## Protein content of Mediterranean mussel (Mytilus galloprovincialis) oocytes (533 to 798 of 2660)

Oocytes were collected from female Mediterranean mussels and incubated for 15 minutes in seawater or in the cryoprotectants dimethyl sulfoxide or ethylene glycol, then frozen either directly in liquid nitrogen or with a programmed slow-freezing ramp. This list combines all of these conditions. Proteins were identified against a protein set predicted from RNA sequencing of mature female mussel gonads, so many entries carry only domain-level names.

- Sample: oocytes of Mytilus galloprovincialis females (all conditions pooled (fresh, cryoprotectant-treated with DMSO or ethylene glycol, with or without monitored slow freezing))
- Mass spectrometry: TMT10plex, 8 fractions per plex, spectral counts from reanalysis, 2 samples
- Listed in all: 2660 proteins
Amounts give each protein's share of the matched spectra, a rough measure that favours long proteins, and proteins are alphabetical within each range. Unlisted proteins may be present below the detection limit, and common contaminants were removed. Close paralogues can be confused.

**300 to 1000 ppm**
- Galectin 1 (A0A0C5Q4E5)
- PAN2 (A0A126Q9B5)
- Kh 3 domain-rna-signal transduction-associated protein (AM593_04546) [A0A3L5TRW6]
- carbonic anhydrase (AM593_05363) [A0A3L5TTI3]
- Small ribosomal subunit protein eS28 (AM593_06463) [A0A3L5TR56]
- Catenin alpha-like (AM593_09230) [A0A3L5TRQ9]
- Dynein light chain (AM593_10804) [A0A409V788]
- ATP synthase F0 subunit 8 (ATP8) [A0A6C0T8H3]
- Cytochrome c oxidase subunit 1 (COI) [Q5F0J0]
- Cytochrome c oxidase subunit 3 (COX3) [A0A024D9Z8]
- Histone H2A (MGAL_10B000810) [A0A8B6F4A1]
- Saccharopine dehydrogenase-like C-terminal domain-containing protein (MGAL_10B000872) [A0A8B6G851]
- Low-density lipoprotein receptor-related protein 4 (MGAL_10B001172) [A0A8B6GDJ8]
- NADPH:adrenodoxin oxidoreductase, mitochondrial (MGAL_10B001750) [A0A8B6HJZ0]
- Retinol dehydrogenase 12 (MGAL_10B002175) [A0A8B6HF02]
- Large ribosomal subunit protein uL2 (MGAL_10B002447) [A0A8B6C5C7]
- Protoporphyrinogen oxidase (MGAL_10B002553) [A0A8B6GG85]
- Alanine--glyoxylate aminotransferase (MGAL_10B003158) [A0A8B6DK82]
- Small subunit ribosomal protein S7 (MGAL_10B003314) [A0A8B6E118]
- Large ribosomal subunit protein P1 (MGAL_10B003333) [A0A8B6BTE6]
- C-factor (MGAL_10B003712) [A0A8B6HE75]
- AarF domain-containing kinase (MGAL_10B003965) [A0A8B6E1U6]
- Thymosin beta (MGAL_10B004180) [A0A8B6DGK5]
- Pyruvate dehydrogenase E1 component subunit beta (MGAL_10B004524) [A0A8B6FHZ6]
- 60S ribosomal protein L13 (MGAL_10B004683) [A0A8B6C827]
- MICOS complex subunit (MGAL_10B004737) [A0A8B6DVZ6]
- Very long-chain fatty acid transport protein (MGAL_10B004776) [A0A8B6EA75]
- Methyltransferase domain-containing protein (MGAL_10B004821) [A0A8B6HQ55]
- GH3 domain-containing protein (MGAL_10B005434) [A0A8B6HM57]
- Uncharacterized protein (MGAL_10B006584) [A0A8B6BZ76]
- Large subunit ribosomal protein L18e (MGAL_10B006662) [A0A8B6FZD9]
- Short/branched chain specific acyl-CoA dehydrogenase, mitochondrial (MGAL_10B006823) [A0A8B6DBZ7]
- Uncharacterized protein (MGAL_10B007446) [A0A8B6CXF7]
- Large subunit ribosomal protein L1 (MGAL_10B008588) [A0A8B6DPS0]
- Heterogeneous nuclear ribonucleoprotein K (MGAL_10B008791) [A0A8B6C7U1]
- aldehyde dehydrogenase (NAD(+)) (MGAL_10B008825) [A0A8B6G8I1]
- Uncharacterized protein (MGAL_10B009191) [A0A8B6F247]
- Eukaryotic translation initiation factor 3 subunit M (MGAL_10B009980) [A0A8B6FAS4]
- 17beta-estradiol 17-dehydrogenase / very-long-chain 3-oxoacyl-CoA reductase (MGAL_10B010238) [A0A8B6BZT6]
- Catalase (MGAL_10B010952) [A0A8B6BJ32]
- Uncharacterized protein (MGAL_10B011262) [A0A8B6BQZ3]
- DUF229 domain containing protein (MGAL_10B011742) [A0A8B6GZP1]
- Uncharacterized protein (MGAL_10B011962) [A0A8B6DBQ6]
- Pyruvate carboxylase (MGAL_10B012216) [A0A8B6G4A3]
- NADH dehydrogenase [ubiquinone] 1 alpha subcomplex subunit 13 (MGAL_10B012297) [A0A8B6CUD5]
- Deltamethrin resistance protein prag01 domain-containing protein (MGAL_10B012472) [A0A8B6CSF1]
- Ribonuclease T2 (MGAL_10B012885) [A0A8B6GFK3]
- Acetyl-coenzyme A synthetase (MGAL_10B012949) [A0A8B6CTX1]
- carbamoyl-phosphate synthase (glutamine-hydrolyzing) (MGAL_10B013023) [A0A8B6BPD6]
- Biotin--protein ligase (MGAL_10B013403) [A0A8B6EU44]
- Uricase (MGAL_10B013622) [A0A8B6BN82]
- Ferritin (MGAL_10B013993) [A0A8B6GD66]
- Leucine-rich repeat-containing protein 59 (MGAL_10B014309) [A0A8B6ELV7]
- Lysyl-tRNA synthetase, class II (MGAL_10B014535) [A0A8B6DHK3]
- Plastin-3 (MGAL_10B016256) [A0A8B6C763]
- Methyltransferase domain-containing protein (MGAL_10B016380) [A0A8B6DNL5]
- Small ribosomal subunit protein mS39 (MGAL_10B016684) [A0A8B6H645]
- Peroxisomal bifunctional enzyme (MGAL_10B016883) [A0A8B6C3S0]
- Vang-like protein (MGAL_10B017158) [A0A8B6HGK5]
- Acyl-CoA dehydrogenase family member 10 (MGAL_10B017474) [A0A8B6GBP5]
- 60S ribosomal protein L27 (MGAL_10B017705) [A0A8B6CM15]
- Ribosomal protein L15 (MGAL_10B017926) [A0A8B6GIJ9]
- ATP synthase F1 subunit epsilon (MGAL_10B018204) [A0A8B6EGJ2]
- CAAX prenyl protease (MGAL_10B018540) [A0A8B6HNI8]
- GrpE protein homolog (MGAL_10B018564) [A0A8B6D5P6]
- Transmembrane 9 superfamily member (MGAL_10B019171) [A0A8B6BSY8]
- Uncharacterized protein (MGAL_10B019218) [A0A8B6FS62]
- Superoxide dismutase (MGAL_10B019667) [A0A8B6BVT6]
- Receptor expression-enhancing protein (MGAL_10B019678) [A0A8B6C249]
- alpha-L-fucosidase (MGAL_10B020614) [A0A8B6BNN3]
- Uncharacterized protein (MGAL_10B020945) [A0A8B6FME8]
- Translocon-associated protein subunit beta (MGAL_10B021019) [A0A8B6E3A2]
- 40S ribosomal protein S26 (MGAL_10B021156) [A0A8B6EK07]
- Programmed cell death protein 4 (MGAL_10B022127) [A0A8B6GZ77]
- alpha-L-fucosidase (MGAL_10B023659) [A0A8B6H9T5]
- Mitochondrial import inner membrane translocase subunit TIM50 (MGAL_10B025236) [A0A8B6BG61]
- Mitochondrial inner membrane protease ATP23 (MGAL_10B025349) [A0A8B6HKL6]
- TNF ligand-like 2 (MGAL_10B025529) [A0A0C5PT97]
- Dipeptidyl peptidase 1 (MGAL_10B025597) [A0A8B6HD04]
- Tetraspanin (MGAL_10B025636) [A0A8B6CPR0]
- Farnesoic acid O-methyl transferase domain-containing protein (MGAL_10B025937) [A0A8B6BT39]
- Adenosine kinase (MGAL_10B025993) [A0A8B6EPD4]
- Reticulon-like protein (MGAL_10B026016) [A0A8B6EAE0]
- Myosin I (MGAL_10B026150) [A0A8B6BZN5]
- Small ribosomal subunit protein mS29 (MGAL_10B026327) [A0A8B6FYB5]
- Uncharacterized protein (MGAL_10B026695) [A0A8B6EWP1]
- Solute carrier family 25 (Mitochondrial oxoglutarate transporter), member 11 (MGAL_10B026919) [A0A8B6HFA9]
- allantoinase (MGAL_10B027128) [A0A8B6DPN2]
- GDP-L-fucose synthase (MGAL_10B027456) [A0A8B6CCQ1]
- 26S proteasome non-ATPase regulatory subunit 14 (MGAL_10B027630) [A0A8B6D262]
- Ribosomal protein S6 kinase (MGAL_10B027742) [A0A8B6C8G8]
- Epimerase family protein SDR39U1 (MGAL_10B027931) [A0A8B6BJ87]
- Endothelin-converting enzyme 1 (MGAL_10B028404) [A0A8B6C8M8]
- RNA helicase (MGAL_10B028600) [A0A8B6HFM6]
- Fructose-bisphosphate aldolase (MGAL_10B028849) [A0A8B6BVI8]
- Large subunit ribosomal protein L37Ae (MGAL_10B028902) [A0A8B6EP29]
- Coiled-coil-helix-coiled-coil-helix domain-containing protein 3, mitochondrial (MGAL_10B029209) [A0A8B6HGJ1]
- Inorganic pyrophosphatase (MGAL_10B029702) [A0A8B6HD25]
- non-specific serine/threonine protein kinase (MGAL_10B030722) [A0A8B6GUF9]
- Protein ABHD13 (MGAL_10B031249) [A0A8B6H247]
- NADH dehydrogenase [ubiquinone] 1 alpha subcomplex subunit 11 (MGAL_10B031310) [A0A8B6EXL9]
- S-(hydroxymethyl)glutathione dehydrogenase (MGAL_10B031547) [A0A8B6DW19]
- Eukaryotic translation initiation factor 3 subunit H (MGAL_10B032148) [A0A8B6CXE3]
- Cytochrome c domain-containing protein (MGAL_10B032377) [A0A8B6FTB7]
- Large subunit ribosomal protein L37 (MGAL_10B032415) [A0A8B6EMQ0]
- C1q domain-containing protein (MGAL_10B032479) [A0A8B6CZH3]
- Uncharacterized protein (MGAL_10B032993) [A0A8B6FF49]
- Serine/threonine-protein phosphatase (MGAL_10B033404) [A0A8B6EGP9]
- Translocon-associated protein subunit delta (MGAL_10B033427) [A0A8B6GCA5]
- AB hydrolase-1 domain-containing protein (MGAL_10B034097) [A0A8B6CGV0]
- Solute carrier family 34 (Sodium-dependent phosphate cotransporter) (MGAL_10B034196) [A0A8B6CZV6]
- Uncharacterized protein (MGAL_10B034270) [A0A8B6H837]
- Small ribosomal subunit protein uS2m (MGAL_10B036326) [A0A8B6HTW9]
- Thioredoxin domain-containing protein (MGAL_10B036337) [A0A8B6BLQ8]
- Uncharacterized protein (MGAL_10B036451) [A0A8B6GCT4]
- C-type lectin domain-containing protein (MGAL_10B036601) [A0A8B6CIV9]
- Transcription factor BTF3 (MGAL_10B036827) [A0A8B6DZY1]
- Proteasome subunit beta (MGAL_10B037470) [A0A8B6BMX1]
- Phosphoinositide phospholipase C (MGAL_10B037915) [A0A8B6FRC2]
- Actin beta/gamma 1 (MGAL_10B038034) [A0A8B6GZ88]
- Vacuolar proton pump subunit B (MGAL_10B038217) [A0A8B6E240]
- Glutamine synthetase (MGAL_10B038405) [A0A8B6F225]
- Tropomyosin (MGAL_10B038529) [A0A8B6F7N8]
- 14-3-3 protein epsilon (MGAL_10B038779) [A0A8B6GKK5]
- Malate dehydrogenase, mitochondrial (MGAL_10B038946) [A0A8B6GBJ7]
- Peptidase S54 rhomboid domain-containing protein (MGAL_10B039153) [A0A8B6CLZ0]
- Oligosaccharyltransferase complex subunit gamma (MGAL_10B039783) [A0A8B6DQT8]
- Serine/threonine-protein kinase PLK (MGAL_10B040070) [A0A8B6GCK2]
- small monomeric GTPase (MGAL_10B040381) [A0A8B6H9Y1]
- NADH dehydrogenase (Ubiquinone) 1 alpha subcomplex subunit 8 (MGAL_10B040702) [A0A8B6DFL9]
- Neuronal cell adhesion molecule (MGAL_10B040741) [A0A8B6CBW5]
- Peptide chain release factor subunit 3 (MGAL_10B041254) [A0A8B6GPZ6]
- Uncharacterized protein (MGAL_10B041942) [A0A8B6ED70]
- Lysine--tRNA ligase (MGAL_10B042507) [A0A8B6BYC8]
- Chloride channel CLIC-like protein 1 (MGAL_10B042847) [A0A8B6F3W1]
- von Willebrand factor A domain-containing protein 8 (MGAL_10B043126) [A0A8B6DXY2]
- Cytochrome b-c1 complex subunit 6 (MGAL_10B044473) [A0A8B6F2U6]
- Amyloid beta A4 protein (MGAL_10B044903) [A0A8B6FT12]
- Lectin, mannose-binding 1 (MGAL_10B045010) [A0A8B6CGY0]
- DNA replication licensing factor MCM3 (MGAL_10B046007) [A0A8B6FWP8]
- Inner nuclear membrane protein Man1 (MGAL_10B046346) [A0A8B6DTL7]
- FACT complex subunit SSRP1 (MGAL_10B046585) [A0A8B6FLV3]
- Beta-hexosaminidase (MGAL_10B046843) [A0A8B6FAD1]
- Mitochondrial import inner membrane translocase subunit TIM44 (MGAL_10B046985) [A0A8B6H3K7]
- Alpha-1,4 glucan phosphorylase (MGAL_10B047227) [A0A8B6CW94]
- Cytochrome b5 (MGAL_10B048882) [A0A8B6BJ68]
- ATP-binding cassette, subfamily D (ALD), member 3 (MGAL_10B049495) [A0A8B6FRN5]
- 40S ribosomal protein S21 (MGAL_10B049522) [A0A8B6CK63]
- Phosphatidylinositol glycan, class S (MGAL_10B050089) [A0A8B6DEL7]
- Uncharacterized protein (MGAL_10B050746) [A0A8B6G4M7]
- Band 7 domain-containing protein (MGAL_10B051618) [A0A8B6BQ75]
- cysteine--tRNA ligase (MGAL_10B051928) [A0A8B6F3Y2]
- small monomeric GTPase (MGAL_10B052685) [A0A8B6BU58]
- Contactin 1 (MGAL_10B053226) [A0A8B6GW36]
- NADH dehydrogenase [ubiquinone] iron-sulfur protein 4, mitochondrial (MGAL_10B053330) [A0A8B6BM85]
- Uncharacterized protein (MGAL_10B053530) [A0A8B6F1E0]
- Large ribosomal subunit protein eL31 (MGAL_10B053997) [A0A8B6G8H6]
- Small nuclear ribonucleoprotein Sm D2 (MGAL_10B054381) [A0A8B6F648]
- T-complex protein 1 subunit delta (MGAL_10B055591) [A0A8B6FRQ3]
- Methylmalonyl-CoA epimerase, mitochondrial (MGAL_10B055884) [A0A8B6GJD7]
- Contactin associated protein-like 2 (MGAL_10B056265) [A0A8B6CA87]
- Sidoreflexin (MGAL_10B056904) [A0A8B6FBT1]
- Valacyclovir hydrolase (MGAL_10B057129) [A0A8B6FH65]
- Vitelline envelope sperm lysin receptor C-terminal domain-containing protein (MGAL_10B057435) [A0A8B6HQ57]
- 45 kDa calcium-binding protein (MGAL_10B057491) [A0A8B6DSQ5]
- Beta-1,4-galactosyltransferase (MGAL_10B057540) [A0A8B6EXA9]
- Stalled ribosome sensor GCN1-like HEAT repeats region domain-containing protein (MGAL_10B057936) [A0A8B6CHQ8]
- E3 ubiquitin-protein ligase HUWE1 (MGAL_10B058464) [A0A8B6D2Q9]
- Aldehyde dehydrogenase (NAD+) (MGAL_10B059249) [A0A8B6EPI5]
- Small subunit ribosomal protein S30 (MGAL_10B059443) [A0A8B6FL48]
- Sulfhydryl light chain (MGAL_10B060016) [A0A8B6FY03]
- Wolfamin (MGAL_10B060138) [A0A8B6EXV9]
- Secretory carrier-associated membrane protein (MGAL_10B060579) [A0A8B6C9U9]
- Uncharacterized protein (MGAL_10B060702) [A0A8B6BUM0]
- Isochorismatase-like domain-containing protein (MGAL_10B061133) [A0A8B6F7A2]
- GTP-binding nuclear protein (MGAL_10B061230) [A0A140H125]
- Uncharacterized protein (MGAL_10B061816) [A0A8B6HNF3]
- Arachidonate 5-lipoxygenase (MGAL_10B062342) [A0A8B6CA31]
- V-type H+-transporting ATPase subunit E (MGAL_10B062376) [A0A8B6C2G0]
- 40S ribosomal protein S15 (MGAL_10B062415) [A0A8B6H0Q4]
- 26S proteasome regulatory subunit N2 (MGAL_10B062801) [A0A8B6GSK5]
- protein-synthesizing GTPase (MGAL_10B062823) [A0A8B6F9L7]
- protein-tyrosine-phosphatase (MGAL_10B063198) [A0A8B6H169]
- Phosphoinositide phospholipase C (MGAL_10B063215) [A0A8B6GJX6]
- Ras-related protein Rab-10 (MGAL_10B063610) [A0A8B6E2U8]
- Family 31 glucosidase KIAA1161 (MGAL_10B063783) [A0A8B6H031]
- Alanine--glyoxylate aminotransferase (MGAL_10B063802) [A0A8B6CXJ2]
- Serine/threonine-protein phosphatase (MGAL_10B063881) [A0A8B6HGT0]
- Glycerol-3-phosphate dehydrogenase (MGAL_10B063927) [A0A8B6FJG6]
- NADH dehydrogenase (Ubiquinone) 1 alpha subcomplex subunit 5 (MGAL_10B064617) [A0A8B6FVU5]
- Protein disulfide isomerase family A, member 5 (MGAL_10B065086) [A0A8B6DHP6]
- Small subunit ribosomal protein S22 (MGAL_10B065374) [A0A8B6G750]
- 14-3-3 protein epsilon (MGAL_10B065428) [A0A8B6HI14]
- Lysosomal protein NCU-G1 (MGAL_10B065666) [A0A8B6FR73]
- Pseudouridylate synthase / pseudouridine kinase (MGAL_10B065941) [A0A8B6EIR6]
- GTP:AMP phosphotransferase, mitochondrial (MGAL_10B066388) [A0A8B6EUN2]
- DNA topoisomerase 2 (MGAL_10B066694) [A0A8B6FY98]
- small monomeric GTPase (MGAL_10B067211) [A0A8B6CI86]
- superoxide dismutase (MGAL_10B067307) [A0A8B6HN15]
- Large ribosomal subunit protein uL11m (MGAL_10B067664) [A0A8B6E872]
- Protein kinase domain-containing protein, cytoplasmic (MGAL_10B068120) [A0A8B6FWP9]
- Programmed cell death 6-interacting protein (MGAL_10B068196) [A0A8B6D9E3]
- Peptidase M12A domain-containing protein (MGAL_10B069747) [A0A8B6DT96]
- Cytochrome c oxidase subunit 5A, mitochondrial (MGAL_10B070597) [A0A8B6C1B9]
- Calcium uniporter protein (MGAL_10B070744) [A0A8B6EVC3]
- Apolipoprotein D (MGAL_10B070863) [A0A8B6E124]
- Protein XRP2 (MGAL_10B071115) [A0A8B6DNU6]
- Proteasome subunit beta (MGAL_10B071160) [A0A8B6BEW3]
- Proteasome subunit beta (MGAL_10B071292) [A0A8B6CKU0]
- Cadherin domain-containing protein (MGAL_10B071364) [A0A8B6GGN1]
- ADP-ribosylation factor (MGAL_10B071477) [A0A8B6D2T4]
- SEA domain-containing protein (MGAL_10B071488) [A0A8B6EPR1]
- Glutamate carboxypeptidase 2 (MGAL_10B071643) [A0A8B6F005]
- 20S proteasome subunit alpha 1 (MGAL_10B071833) [A0A8B6F3A2]
- All-trans-retinol dehydrogenase (NAD+) (MGAL_10B071857) [A0A8B6CKL4]
- very-long-chain enoyl-CoA reductase (MGAL_10B072450) [A0A8B6GZ97]
- Vesicle-trafficking protein SEC22b (MGAL_10B072626) [A0A8B6CZA2]
- DnaJ homolog subfamily A member 1 (MGAL_10B072769) [A0A8B6BTV6]
- 3-methylcrotonyl-CoA carboxylase beta subunit (MGAL_10B072787) [A0A8B6H8P4]
- Glutathione S-transferase 3, mitochondrial (MGAL_10B073118) [A0A8B6FZP1]
- Methylglutaconyl-CoA hydratase (MGAL_10B074848) [A0A8B6DNE4]
- Synaptosomal-associated protein (MGAL_10B074898) [A0A8B6G963]
- NADH dehydrogenase [ubiquinone] 1 beta subcomplex subunit 10 (MGAL_10B075031) [A0A8B6D4L4]
- 60S ribosomal protein L32 (MGAL_10B075356) [A0A8B6HBC0]
- SEL1 protein (MGAL_10B075634) [A0A8B6CM89]
- Large ribosomal subunit protein eL33 (MGAL_10B075712) [A0A8B6D618]
- Pericentriolar material 1 protein (MGAL_10B075933) [A0A8B6DK06]
- Cathepsin B-like cysteine proteinase (MGAL_10B076451) [A0A8B6DHE3]
- Mitochondrial import inner membrane translocase subunit (MGAL_10B077171) [A0A8B6G0I9]
- Oligopeptidase A (MGAL_10B077997) [A0A8B6HDJ6]
- J domain-containing protein (MGAL_10B078013) [A0A8B6BI81]
- Alpha-1,4-N-acetylglucosaminyltransferase (MGAL_10B079203) [A0A8B6DR14]
- Calcium-transporting ATPase (MGAL_10B079547) [A0A8B6CYD5]
- Succinyl-CoA:3-ketoacid-coenzyme A transferase (MGAL_10B079611) [A0A8B6FUS2]
- Small subunit ribosomal protein S27 (MGAL_10B079968) [A0A8B6C2W0]
- 2-hydroxyacyl-CoA lyase 1 (MGAL_10B080519) [A0A8B6GF16]
- Integrin beta (MGAL_10B081460) [A0A8B6DS00]
- Cytochrome b-c1 complex subunit 8 (MGAL_10B082329) [A0A8B6EZJ9]
- Uncharacterized protein (MGAL_10B083027) [A0A8B6GMW0]
- E3 UFM1-protein ligase 1-like N-terminal domain-containing protein (MGAL_10B083508) [A0A8B6DA50]
- p24 family protein delta-1 (MGAL_10B083704) [A0A8B6EG22]
- RNA-binding protein 4 (MGAL_10B084481) [A0A8B6FIE8]
- Large ribosomal subunit protein eL14 (MGAL_10B086281) [A0A8B6G756]
- NADH dehydrogenase [ubiquinone] 1 alpha subcomplex subunit 6 (MGAL_10B086371) [A0A8B6HE36]
- Fibronectin type-III domain-containing protein (MGAL_10B086649) [A0A8B6EYU0]
- Large subunit ribosomal protein L3e (MGAL_10B086701) [A0A8B6D622]
- Sialate O-acetylesterase (MGAL_10B088044) [A0A8B6FQ59]
- FACT complex subunit (MGAL_10B088394) [A0A8B6CNF8]
- Proteasome subunit beta (MGAL_10B088456) [A0A8B6FB32]
- V-type H+-transporting ATPase S1 subunit (MGAL_10B088486) [A0A8B6CFM7]
- Iron-binding zinc finger CDGSH type domain-containing protein (MGAL_10B089103) [A0A8B6GLU3]
- methylcrotonoyl-CoA carboxylase (MGAL_10B089608) [A0A8B6HAN5]
- arginine--tRNA ligase (MGAL_10B089618) [A0A8B6FFP7]
- MICOS complex subunit MIC10 (MGAL_10B090154) [A0A8B6F700]
- Large ribosomal subunit protein eL22 (MGAL_10B090182) [A0A8B6F9E7]
- peptidylprolyl isomerase (MGAL_10B090571) [A0A8B6EBJ6]
- Nucleosome assembly protein 1-like 1 (MGAL_10B091183) [A0A8B6DP77]
- EGF-like domain-containing protein (MGAL_10B091762) [A0A8B6FPC9]
- Formyltetrahydrofolate dehydrogenase (MGAL_10B092201A) [A0A8B6EX80]
- HMG box domain-containing protein (MGAL_10B092212A) [A0A8B6GU25]
- Uncharacterized protein (MGAL_10B092321A) [A0A8B6CB09]
- SWI/SNF complex subunit SMARCC2 (MGAL_10B092362B) [A0A8B6HBF3]
- aldehyde dehydrogenase (NAD(+)) (MGAL_10B092380B) [A0A8B6DV58]
- Histone deacetylase (MGAL_10B094344) [A0A8B6CG13]
- Medium-chain specific acyl-CoA dehydrogenase, mitochondrial (MGAL_10B094572) [A0A8B6GGQ7]
- Histone H4 (Q6WV90)